**Proteins of the hippocampus in vehicle-injected 5xFAD mice (rows 1–273 of 6827)**

This page covers hippocampus from adult 5xFAD mice given an intracerebroventricular injection of artificial cerebrospinal fluid. These mice carry transgenes for human amyloid precursor protein and presenilin-1 with familial Alzheimer's disease mutations and develop amyloid pathology. The animals were vehicle controls in a study of an antisense oligonucleotide designed to reduce axonal tau by blocking hnRNP R binding to Mapt mRNA.

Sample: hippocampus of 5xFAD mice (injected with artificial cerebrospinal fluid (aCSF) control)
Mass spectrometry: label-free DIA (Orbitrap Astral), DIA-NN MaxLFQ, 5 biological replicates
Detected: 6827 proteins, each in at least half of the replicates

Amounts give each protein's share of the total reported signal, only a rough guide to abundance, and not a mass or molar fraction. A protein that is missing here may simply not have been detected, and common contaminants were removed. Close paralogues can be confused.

| gene | protein name | share (ppm) |
| --- | --- | --- |
| Atp1a3 | Sodium/potassium-transporting ATPase subunit alpha-3 | 23000 |
| Gapdh | Glyceraldehyde-3-phosphate dehydrogenase | 18000 |
| Actb/Actg1 | Actin, cytoplasmic 1 | 18000 |
| Aldoa | Fructose-bisphosphate aldolase A | 11000 |
| Mdh1 | Malate dehydrogenase, cytoplasmic | 11000 |
| Dpysl2 | Dihydropyrimidinase-related protein 2 | 8700 |
| Ywhaz | 14-3-3 protein zeta/delta | 8600 |
| Eno1 | Alpha-enolase | 8600 |
| Atp5f1b | ATP synthase F(1) complex catalytic subunit beta, mitochondrial | 8000 |
| Pkm | Pyruvate kinase PKM | 7300 |
| Cplx1 | Complexin-1 | 6400 |
| Atp5f1a | ATP synthase F(1) complex subunit alpha, mitochondrial | 6200 |
| Pebp1 | Phosphatidylethanolamine-binding protein 1 | 5600 |
| Pgk1 | Phosphoglycerate kinase 1 | 5300 |
| Plp1 | Myelin proteolipid protein | 5300 |
| Tuba1c | Tubulin alpha-1C chain | 5100 |
| Gnao1 | Guanine nucleotide-binding protein G(o) subunit alpha | 4800 |
| Mdh2 | Malate dehydrogenase, mitochondrial | 4700 |
| Prdx6 | Peroxiredoxin-6 | 4700 |
| Cox4i1 | Cytochrome c oxidase subunit 4 isoform 1, mitochondrial | 4600 |
| Slc25a4 | ADP/ATP translocase 1 | 4600 |
| Atp1b1 | Sodium/potassium-transporting ATPase subunit beta-1 | 4500 |
| Hspa8 | Heat shock cognate 71 kDa protein | 4500 |
| Got1 | Aspartate aminotransferase, cytoplasmic | 4500 |
| Gpm6a | Neuronal membrane glycoprotein M6-a | 4400 |
| Cs | Citrate synthase, mitochondrial | 4300 |
| Cox5b | Cytochrome c oxidase subunit 5B, mitochondrial | 4200 |
| Hspe1 | 10 kDa heat shock protein, mitochondrial | 4100 |
| Ppia | Peptidyl-prolyl cis-trans isomerase A | 4000 |
| Atp1a1 | Sodium/potassium-transporting ATPase subunit alpha-1 | 3900 |
| Pcp4 | Calmodulin regulator protein PCP4 | 3900 |
| Slc25a5 | ADP/ATP translocase 2 | 3900 |
| Tppp | Tubulin polymerization-promoting protein | 3800 |
| Prdx5 | Peroxiredoxin-5, mitochondrial | 3800 |
| Aco2 | Aconitate hydratase, mitochondrial | 3700 |
| Cfl1 | Cofilin-1 | 3700 |
| Stxbp1 | Syntaxin-binding protein 1 | 3500 |
| Got2 | Aspartate aminotransferase, mitochondrial | 3500 |
| Ldhb | L-lactate dehydrogenase B chain | 3500 |
| Ckb | Creatine kinase B-type | 3400 |
| Ywhae | 14-3-3 protein epsilon | 3300 |
| Calm3 | Calmodulin-3 | 3200 |
| Slc25a3 | Solute carrier family 25 member 3 | 3200 |
| Ca2 | Carbonic anhydrase 2 | 3100 |
| Snca | Alpha-synuclein | 3100 |
| Mapt | Microtubule-associated protein tau | 3000 |
| Gdi1 | Rab GDP dissociation inhibitor alpha | 3000 |
| Calb2 | Calretinin | 3000 |
| Mbp | Myelin basic protein | 3000 |
| Aldoc | Fructose-bisphosphate aldolase C | 2900 |
| Kxd1 | KxDL motif-containing protein 1 | 2900 |
| Hsp90ab1 | Heat shock protein HSP 90-beta | 2800 |
| Syn1 | Synapsin-1 | 2800 |
| Hpca | Neuron-specific calcium-binding protein hippocalcin | 2700 |
| Hbb-bs | Beta-globin | 2700 |
| Slc6a6 | Sodium- and chloride-dependent taurine transporter | 2700 |
| Ndrg2 | Protein NDRG2 | 2700 |
| Tuba4a | Tubulin alpha-4A chain | 2700 |
| Atp1b2 | Sodium/potassium-transporting ATPase subunit beta-2 | 2600 |
| Uqcrb | Cytochrome b-c1 complex subunit 7 | 2600 |
| Ywhab | 14-3-3 protein beta/alpha | 2500 |
| Fth1 | Ferritin heavy chain | 2500 |
| Dnm1 | Dynamin-1 | 2500 |
| Tpi1 | Triosephosphate isomerase | 2400 |
| Tubb3 | Tubulin beta-3 chain | 2400 |
| Eef1a2 | Elongation factor 1-alpha 2 | 2400 |
| Vsnl1 | Visinin-like protein 1 | 2400 |
| Qdpr | Dihydropteridine reductase | 2400 |
| Uchl1 | Ubiquitin carboxyl-terminal hydrolase isozyme L1 | 2300 |
| Tubb4a | Tubulin beta-4A chain | 2300 |
| Pfn1 | Profilin-1 | 2300 |
| Pdxp | Chronophin | 2300 |
| Rab14 | Ras-related protein Rab-14 | 2200 |
| Atp1a2 | Sodium/potassium-transporting ATPase subunit alpha-2 | 2200 |
| Cycs | Cytochrome c, somatic | 2200 |
| Ppp3ca | Protein phosphatase 3 catalytic subunit alpha | 2100 |
| Vdac1 | Non-selective voltage-gated ion channel VDAC1 | 2100 |
| Sncb | Beta-synuclein | 2100 |
| Rab10 | Ras-related protein Rab-10 | 2100 |
| Cnp | 2',3'-cyclic-nucleotide 3'-phosphodiesterase | 2100 |
| Sod1 | Superoxide dismutase [Cu-Zn] | 2000 |
| Eno2 | Gamma-enolase | 2000 |
| Nme1 | Nucleoside diphosphate kinase A | 2000 |
| Hint1 | Adenosine 5'-monophosphoramidase HINT1 | 2000 |
| Ppp2r1a | Serine/threonine-protein phosphatase 2A 65 kDa regulatory subunit A alpha isoform | 2000 |
| Ldha | L-lactate dehydrogenase A chain | 2000 |
| Ndufa4 | Cytochrome c oxidase subunit NDUFA4 | 2000 |
| Idh3a | Isocitrate dehydrogenase [NAD] subunit alpha, mitochondrial | 2000 |
| Mog | Myelin-oligodendrocyte glycoprotein | 2000 |
| Idh2 | Isocitrate dehydrogenase [NADP], mitochondrial | 2000 |
| Gstm1 | Glutathione S-transferase Mu 1 | 2000 |
| H2bc7/H2bc14/H2bc3/… | Histone H2B type 1-F/J/L | 2000 |
| Arf5 | ADP-ribosylation factor 5 | 1900 |
| Ywhag | 14-3-3 protein gamma | 1900 |
| Calr | Calreticulin | 1900 |
| Arhgdia | Rho GDP-dissociation inhibitor 1 | 1900 |
| Crmp1 | Dihydropyrimidinase-related protein 1 | 1900 |
| Stx1b | Syntaxin-1B | 1900 |
| Sfn | 14-3-3 protein sigma | 1800 |
| Hk1 | Hexokinase-1 | 1800 |
| Sod2 | Superoxide dismutase [Mn], mitochondrial | 1800 |
| Ywhah | 14-3-3 protein eta | 1800 |
| Sirt2 | NAD-dependent protein deacetylase sirtuin-2 | 1800 |
| Ak1 | Adenylate kinase isoenzyme 1 | 1800 |
| Ube2v2 | Ubiquitin-conjugating enzyme E2 variant 2 | 1800 |
| Abat | 4-aminobutyrate aminotransferase, mitochondrial | 1700 |
| Atp5po | ATP synthase peripheral stalk subunit OSCP, mitochondrial | 1700 |
| Atp5pb | ATP synthase peripheral stalk subunit b, mitochondrial | 1700 |
| Syn2 | Synapsin-2 | 1700 |
| Gnb1 | Guanine nucleotide-binding protein G(I)/G(S)/G(T) subunit beta-1 | 1700 |
| Ppp3r1 | Calcineurin subunit B type 1 | 1700 |
| Prdx1 | Peroxiredoxin-1 | 1700 |
| Cox6c | Cytochrome c oxidase subunit 6C | 1600 |
| Dbi | Acyl-CoA-binding protein | 1600 |
| Cotl1 | Coactosin-like protein | 1600 |
| Syt1 | Synaptotagmin-1 | 1600 |
| Slc25a12 | Electrogenic aspartate/glutamate antiporter SLC25A12, mitochondrial | 1600 |
| Amph | Amphiphysin | 1600 |
| Dlst | Dihydrolipoyllysine-residue succinyltransferase component of 2-oxoglutarate dehydrogenase complex, mitochondrial | 1600 |
| Stmn1 | Stathmin | 1600 |
| Rab3a | Ras-related protein Rab-3A | 1600 |
| Uqcrfs1 | Cytochrome b-c1 complex subunit Rieske, mitochondrial | 1500 |
| Bin1 | Myc box-dependent-interacting protein 1 | 1500 |
| Ncdn | Neurochondrin | 1500 |
| Arf2 | ADP-ribosylation factor 2 | 1500 |
| Ncam1 | Neural cell adhesion molecule 1 | 1500 |
| Glo1 | Lactoylglutathione lyase | 1500 |
| Pfkm | ATP-dependent 6-phosphofructokinase, muscle type | 1500 |
| Map6 | Microtubule-associated protein 6 | 1500 |
| Apoe | Apolipoprotein E | 1500 |
| Gdi2 | Rab GDP dissociation inhibitor beta | 1400 |
| Atp5pd | ATP synthase peripheral stalk subunit d, mitochondrial | 1400 |
| Hspa9 | Stress-70 protein, mitochondrial | 1400 |
| Lcp1 | Plastin-2 | 1400 |
| Atp5f1c | ATP synthase F(1) complex subunit gamma, mitochondrial | 1400 |
| Capza2 | F-actin-capping protein subunit alpha-2 | 1400 |
| Ndufa13 | NADH dehydrogenase [ubiquinone] 1 alpha subcomplex subunit 13 | 1400 |
| Nsf | Vesicle-fusing ATPase | 1400 |
| Anxa5 | Annexin A5 | 1400 |
| Rplp2 | Large ribosomal subunit protein P2 | 1400 |
| Alb | Albumin | 1400 |
| Slc25a22 | Mitochondrial glutamate carrier 1 | 1300 |
| Gpi | Glucose-6-phosphate isomerase | 1300 |
| Slc25a18 | Mitochondrial glutamate carrier 2 | 1300 |
| Ndufs1 | NADH-ubiquinone oxidoreductase 75 kDa subunit, mitochondrial | 1300 |
| Vdac2 | Non-selective voltage-gated ion channel VDAC2 | 1300 |
| Pgam1 | Phosphoglycerate mutase 1 | 1300 |
| Ywhaq | 14-3-3 protein theta | 1300 |
| Glud1 | Glutamate dehydrogenase 1, mitochondrial | 1300 |
| Napb | Beta-soluble NSF attachment protein | 1300 |
| Tagln3 | Transgelin-3 | 1300 |
| Pfn2 | Profilin-2 | 1300 |
| Pak1 | Serine/threonine-protein kinase PAK 1 | 1300 |
| Hspd1 | 60 kDa heat shock protein, mitochondrial | 1300 |
| Ube2n | Ubiquitin-conjugating enzyme E2 N | 1200 |
| Slc17a7 | Vesicular glutamate transporter 1 | 1200 |
| Ap2b1 | AP-2 complex subunit beta | 1200 |
| Uqcrc1 | Cytochrome b-c1 complex subunit 1, mitochondrial | 1200 |
| Atp2b1 | Plasma membrane calcium-transporting ATPase 1 | 1200 |
| Gda | Guanine deaminase | 1200 |
| Cap2 | Adenylyl cyclase-associated protein 2 | 1200 |
| Prdx2 | Peroxiredoxin-2 | 1200 |
| Gstm5 | Glutathione S-transferase Mu 5 | 1200 |
| Slc1a2 | Excitatory amino acid transporter 2 | 1200 |
| Ctsd | Cathepsin D | 1200 |
| Cox7a2 | Cytochrome c oxidase subunit 7A2, mitochondrial | 1200 |
| Mif | Macrophage migration inhibitory factor | 1200 |
| Ndufv2 | NADH dehydrogenase [ubiquinone] flavoprotein 2, mitochondrial | 1200 |
| Sh3gl2 | Endophilin-A1 | 1200 |
| Mtco2 | Cytochrome c oxidase subunit 2 | 1100 |
| Fkbp2 | Peptidyl-prolyl cis-trans isomerase FKBP2 | 1100 |
| Pvalb | Parvalbumin alpha | 1100 |
| Atp5pf | ATP synthase peripheral stalk subunit F6, mitochondrial | 1100 |
| Acp1 | Low molecular weight phosphotyrosine protein phosphatase | 1100 |
| Rap1b | Ras-related protein Rap-1b | 1100 |
| Sfxn5 | Sideroflexin-5 | 1100 |
| Fabp3 | Fatty acid-binding protein, heart | 1100 |
| Ap2s1 | AP-2 complex subunit sigma | 1100 |
| Acat1 | Acetyl-CoA acetyltransferase, mitochondrial | 1100 |
| Fabp5 | Fatty acid-binding protein 5 | 1100 |
| Ddah1 | N(G),N(G)-dimethylarginine dimethylaminohydrolase 1 | 1100 |
| Fscn1 | Fascin | 1100 |
| Rtn4 | Reticulon-4 | 1100 |
| Snap25 | Synaptosomal-associated protein 25 | 1100 |
| Dld | Dihydrolipoyl dehydrogenase, mitochondrial | 1100 |
| Gpd2 | Glycerol-3-phosphate dehydrogenase, mitochondrial | 1100 |
| Acot7 | Cytosolic acyl coenzyme A thioester hydrolase | 1100 |
| Ap2a1 | AP-2 complex subunit alpha-1 | 1100 |
| Stip1 | Stress-induced-phosphoprotein 1 | 1000 |
| Atp6v1a | V-type proton ATPase catalytic subunit A | 1000 |
| Vdac3 | Non-selective voltage-gated ion channel VDAC3 | 1000 |
| Rab7a | Ras-related protein Rab-7a | 1000 |
| Txn | Thioredoxin | 1000 |
| Pld3 | 5'-3' exonuclease PLD3 | 1000 |
| Impa1 | Inositol monophosphatase 1 | 1000 |
| Gsta4 | Glutathione S-transferase A4 | 1000 |
| Atp2b2 | Plasma membrane calcium-transporting ATPase 2 | 1000 |
| Psap | Prosaposin | 1000 |
| Psma1 | Proteasome subunit alpha type-1 | 1000 |
| Septin11 | Septin-11 | 1000 |
| Ckmt1 | Creatine kinase U-type, mitochondrial | 1000 |
| Ndufv1 | NADH dehydrogenase [ubiquinone] flavoprotein 1, mitochondrial | 1000 |
| Pdia3 | Protein disulfide-isomerase A3 | 980 |
| Cnrip1 | CB1 cannabinoid receptor-interacting protein 1 | 980 |
| H4c1 | Histone H4 | 980 |
| Rab5b | Ras-related protein Rab-5B | 980 |
| Grhpr | Glyoxylate reductase/hydroxypyruvate reductase | 970 |
| Sirpa | Tyrosine-protein phosphatase non-receptor type substrate 1 | 970 |
| Glod4 | Glyoxalase domain-containing protein 4 | 960 |
| Efhd2 | EF-hand domain-containing protein D2 | 960 |
| Nudt3 | Diphosphoinositol polyphosphate phosphohydrolase 1 | 950 |
| Dstn | Destrin | 950 |
| Capzb | F-actin-capping protein subunit beta | 950 |
| Camkv | CaM kinase-like vesicle-associated protein | 950 |
| Gpm6b | Neuronal membrane glycoprotein M6-b | 950 |
| Arl6ip5 | PRA1 family protein 3 | 940 |
| Uba1 | Ubiquitin-like modifier-activating enzyme 1 | 930 |
| Hexb | Beta-hexosaminidase subunit beta | 930 |
| Cyb5r3 | NADH-cytochrome b5 reductase 3 | 930 |
| Hspa4 | Heat shock 70 kDa protein 4 | 930 |
| Sumo2 | Small ubiquitin-related modifier 2 | 930 |
| Gna11 | Guanine nucleotide-binding protein subunit alpha-11 | 920 |
| Mtpn | Myotrophin | 910 |
| Cadm2 | Cell adhesion molecule 2 | 910 |
| Cap1 | Adenylyl cyclase-associated protein 1 | 910 |
| H2az1/H2az2 | Histone H2A.Z | 900 |
| Cadm3 | Cell adhesion molecule 3 | 900 |
| Scamp5 | Secretory carrier-associated membrane protein 5 | 890 |
| Fh | Fumarate hydratase, mitochondrial | 890 |
| Ptpa | Serine/threonine-protein phosphatase 2A activator | 880 |
| Hba | Hemoglobin subunit alpha | 870 |
| Phgdh | D-3-phosphoglycerate dehydrogenase | 870 |
| Slc3a2 | Amino acid transporter heavy chain SLC3A2 | 860 |
| Cmpk1 | UMP-CMP kinase | 860 |
| Ran | GTP-binding nuclear protein Ran | 850 |
| Slc25a11 | Mitochondrial 2-oxoglutarate/malate carrier protein | 850 |
| Wdr1 | WD repeat-containing protein 1 | 840 |
| Ttyh1 | Protein tweety homolog 1 | 840 |
| Napa | Alpha-soluble NSF attachment protein | 840 |
| Slc1a3 | Excitatory amino acid transporter 1 | 840 |
| Cisd1 | CDGSH iron-sulfur domain-containing protein 1 | 840 |
| Map2 | Microtubule-associated protein 2 | 840 |
| Sfxn3 | Sideroflexin-3 | 830 |
| Cyrib | CYFIP-related Rac1 interactor B | 830 |
| Arl8b | ADP-ribosylation factor-like protein 8B | 830 |
| Npepps | Puromycin-sensitive aminopeptidase | 820 |
| Nherf1 | Na(+)/H(+) exchange regulatory cofactor NHE-RF1 | 820 |
| Nedd8 | Ubiquitin-like protein NEDD8 | 810 |
| Otub1 | Ubiquitin thioesterase OTUB1 | 810 |
| Gltp | Glycolipid transfer protein | 810 |
| Hspa4l | Heat shock 70 kDa protein 4L | 810 |
| Apoo | MICOS complex subunit Mic26 | 800 |
| Basp1 | Brain acid soluble protein 1 | 800 |
| Get3 | ATPase GET3 | 800 |
| Cst3 | Cystatin-C | 800 |
| Nfasc | Neurofascin | 790 |
| Pdha1 | Pyruvate dehydrogenase E1 component subunit alpha, somatic form, mitochondrial | 790 |
| Hsp90aa1 | Heat shock protein HSP 90-alpha | 790 |
| Atp5f1d | ATP synthase F(1) complex subunit delta, mitochondrial | 790 |
| Dnm1l | Dynamin-1-like protein | 780 |
| Hprt1 | Hypoxanthine-guanine phosphoribosyltransferase | 780 |
| Spr | Sepiapterin reductase | 780 |
| Uqcrc2 | Cytochrome b-c1 complex subunit 2, mitochondrial | 770 |
| Alcam | CD166 antigen | 770 |
| Park7 | Parkinson disease protein 7 homolog | 770 |
| Hspa5 | Endoplasmic reticulum chaperone BiP | 770 |
| Esd | S-formylglutathione hydrolase | 770 |
| Atp6v0d1 | V-type proton ATPase subunit d 1 | 770 |
| Asrgl1 | Isoaspartyl peptidase/L-asparaginase | 770 |
| Nptn | Neuroplastin | 760 |
| Pgm1 | Phosphoglucomutase-1 | 750 |
| Ube2d2 | Ubiquitin-conjugating enzyme E2 D2 | 750 |
| Eif5a | Eukaryotic translation initiation factor 5A-1 | 750 |

The list is dominated by neuronal energy metabolism and synaptic machinery, with the sodium pump alpha-3 subunit, glycolytic enzymes and complexin-1 among the top rows. Tau itself ranks among the fifty most abundant proteins here. Calretinin, a marker of certain interneuron and granule-cell populations, also appears high, alongside the myelin proteins PLP1 and MBP and the oligodendrocyte-enriched carbonic anhydrase 2.